Cer 18:1;O2/23:0

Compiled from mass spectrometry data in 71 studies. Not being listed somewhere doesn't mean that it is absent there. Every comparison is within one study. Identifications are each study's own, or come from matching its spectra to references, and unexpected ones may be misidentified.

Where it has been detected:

- liver (Mus musculus) [11 studies]
- blood plasma (Homo sapiens) [8 studies]
- blood plasma (Mus musculus) [6 studies]
- blood plasma (Rattus norvegicus) [4 studies]
- blood serum (Homo sapiens) [3 studies]
- A549 cells (Homo sapiens) [2 studies]
- left ventricle (Homo sapiens) [2 studies]
- MIA PaCa-2 cells (Homo sapiens) [2 studies]
- heart (Mus musculus) [2 studies]
- brain (Mus musculus) [2 studies]
- peritoneal macrophages (Mus musculus) [2 studies]
- bone marrow-derived macrophages (Mus musculus) [2 studies]
- medulla (Mus musculus) [2 studies]
- pons (Mus musculus) [2 studies]
- thalamus (Mus musculus) [2 studies]
- lung (Mus musculus) [2 studies]
- blood serum (Bos taurus) [1 study]
- duodenum (Canis lupus familiaris) [1 study]
- ileum (Canis lupus familiaris) [1 study]
- blood plasma (Canis lupus familiaris) [1 study]
- 17CM98 cells (Canis lupus familiaris) [1 study]
- Angus cells (Canis lupus familiaris) [1 study]
- Bliley cells (Canis lupus familiaris) [1 study]
- C2 cells (Canis lupus familiaris) [1 study]
- CMT12 cells (Canis lupus familiaris) [1 study]
- CMT27 cells (Canis lupus familiaris) [1 study]
- CTAC cells (Canis lupus familiaris) [1 study]
- D17 cells (Canis lupus familiaris) [1 study]
- DH82 cells (Canis lupus familiaris) [1 study]
- HMPOS cells (Canis lupus familiaris) [1 study]
- OS24 cells (Canis lupus familiaris) [1 study]
- OSA8 cells (Canis lupus familiaris) [1 study]
- PARKS cells (Canis lupus familiaris) [1 study]
- STSA-1 cells (Canis lupus familiaris) [1 study]
- Tyler1 cells (Canis lupus familiaris) [1 study]
- skeletal muscle (Danio rerio) [1 study]
- HEK293 cells (Homo sapiens) [1 study]
- MDA-MB-468 cells (Homo sapiens) [1 study]
- adipocytes (Homo sapiens) [1 study]
- SKOV3IP1 cells (Homo sapiens) [1 study]
- urine (Homo sapiens) [1 study]
- dried blood spots (Homo sapiens) [1 study]
- breast milk (Homo sapiens) [1 study]
- subcutaneous adipose tissue (Homo sapiens) [1 study]
- visceral adipose tissue (Homo sapiens) [1 study]
- melanoma xenograft tumor (Homo sapiens with Mus musculus) [1 study]
- bone (Homo sapiens) [1 study]
- A375 cells (Homo sapiens) [1 study]
- A549 cells (Homo sapiens with Rickettsia parkeri) [1 study]
- HCT116 spheroids (Homo sapiens) [1 study]
- HT-29 spheroids (Homo sapiens) [1 study]
- Huh7 cells (Homo sapiens) [1 study]
- aortic valve (Homo sapiens) [1 study]
- U2OS cells (Homo sapiens) [1 study]
- feces (Homo sapiens) [1 study]
- PANC-1 cells (Homo sapiens) [1 study]
- HT-1080 cells (Homo sapiens) [1 study]
- brain (Mesocricetus auratus) [1 study]
- C2C12 cells (Mus musculus) [1 study]
- adrenal gland (Mus musculus) [1 study]
- brown adipose tissue (Mus musculus) [1 study]
- eye (Mus musculus) [1 study]
- feces (Mus musculus) [1 study]
- kidney (Mus musculus) [1 study]
- skeletal muscle (Mus musculus) [1 study]
- small intestine (Mus musculus) [1 study]
- testis (Mus musculus) [1 study]
- white adipose tissue (Mus musculus) [1 study]
- cecum (Mus musculus) [1 study]
- cecum (Mus musculus with Bacteroides thetaiotaomicron) [1 study]
- cerebral cortex (Mus musculus) [1 study]
- cerebellum (Mus musculus) [1 study]
- hippocampus (Mus musculus) [1 study]
- hypothalamus (Mus musculus) [1 study]
- midbrain (Mus musculus) [1 study]
- olfactory bulb (Mus musculus) [1 study]
- basal ganglia (Mus musculus) [1 study]
- lung (Mus musculus with Mycobacterium tuberculosis) [1 study]
- adipose tissue (Mus musculus) [1 study]
- inguinal adipose tissue (Mus musculus) [1 study]
- perigonadal adipose tissue (Mus musculus) [1 study]
- paw skin (Mus musculus) [1 study]
- retina (Mus musculus) [1 study]
- choroid/RPE (Mus musculus) [1 study]
- heart ventricle (Mus musculus) [1 study]
- liver tumor (Mus musculus) [1 study]
- mPDAC1 cells (Mus musculus) [1 study]
- pancreatic cancer cells (Mus musculus) [1 study]
- CD4+ T cells (Mus musculus) [1 study]
- blood serum (Rattus norvegicus) [1 study]
- hippocampus (Rattus norvegicus) [1 study]
- gastrocnemius muscle (Rattus norvegicus) [1 study]
- heart (Rattus norvegicus) [1 study]
- kidney (Rattus norvegicus) [1 study]
- lung (Rattus norvegicus) [1 study]
- liver (Rattus norvegicus) [1 study]

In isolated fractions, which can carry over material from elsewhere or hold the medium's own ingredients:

- skeletal muscle, mitochondria (Homo sapiens) [1 study]
- heart, mitochondria (Mus musculus) [1 study]
- skeletal muscle, mitochondria (Mus musculus) [1 study]
- kidney cortex, mitochondria (Rattus norvegicus) [1 study]

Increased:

- fibrotic vs mildly diseased section [tricuspid aortic valve tissue from female patients with fibro-calcific aortic valve disease]: 3.1× (n=6)
- calcific vs mildly diseased section [tricuspid aortic valve tissue from female patients with fibro-calcific aortic valve disease]: 3.7× (n=6)
- calcific vs mildly diseased section [tricuspid aortic valve tissue from male patients with fibro-calcific aortic valve disease]: 2.2× (n=8)
- calcific vs mildly diseased section [bicuspid aortic valve tissue from female patients with fibro-calcific aortic valve disease]: 3.6× (n=4)
- calcific vs mildly diseased section [bicuspid aortic valve tissue from male patients with fibro-calcific aortic valve disease]: 2.3× (n=4)
- trans-unsaturated vs cis-unsaturated high-fat diet, no myriocin [plasma of Ldlr-/- mice fed a 60% high-fat diet for 16 weeks]: 1.5× (n=5)
- streptozotocin-induced diabetes (16 weeks) vs non-diabetic vehicle [blood plasma of adult male FVB/NJ mice]: 1.6× (n=6)
- trans-fat diet vs control diet, 8 weeks [liver of male C57BL/6 mice at 8 weeks of diet]: 2.2× (n=6)
- trans-fat diet vs control diet, 24 weeks [liver of male C57BL/6 mice at 24 weeks of diet]: 1.8× (n=6)
- 370 µM homocysteine for 8 h vs 100 µM methionine at 0 h [human MDA-MB-468 breast cancer cells]: 2.8× (n=3)

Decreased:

- 10 µM fumonisin B1 vs vehicle [human A549 lung cancer cells]: 2.5× (n=3)
- myriocin vs no myriocin, both on cis-unsaturated high-fat diet [plasma of Ldlr-/- mice fed a 60% high-fat diet for 16 weeks]: 5.7× (n=5)
- myriocin vs no myriocin, both on trans-unsaturated high-fat diet [plasma of Ldlr-/- mice fed a 60% high-fat diet for 16 weeks]: 5.3× (n=5)
- myriocin vs no myriocin, both on cis unsaturated fat high-fat diet [blood plasma of Ldlr-/- mice fed a high-fat diet]: 2.8× (n=9)
- myriocin vs no myriocin, both on trans unsaturated fat high-fat diet [blood plasma of Ldlr-/- mice fed a high-fat diet]: 3.4× (n=10)
- Th17 conditions vs no added cytokines, wild type [in vitro differentiated CD4+ T cells from wild-type C57BL/6 mice]: 1.7× (n=3)
- hepatocyte-specific Fitm2 knockout vs floxed control [liver of chow-fed mice]: 2.1× (n=5)
- myriocin vs no myriocin, both on trans unsaturated high-fat diet [liver of Ldlr-/- mice fed a high-fat diet]: 1.7× (n=9)
- lipid-depleted vs lipid-replete serum, in RPMI [KrasG12D; Trp53-null mouse pancreatic ductal adenocarcinoma cells (mPDAC1) cultured in RPMI-1640]: 3.5× (n=3)

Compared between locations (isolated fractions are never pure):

- bone marrow-derived macrophages vs resident peritoneal macrophages [Mus musculus]: 1.9× higher (n=6)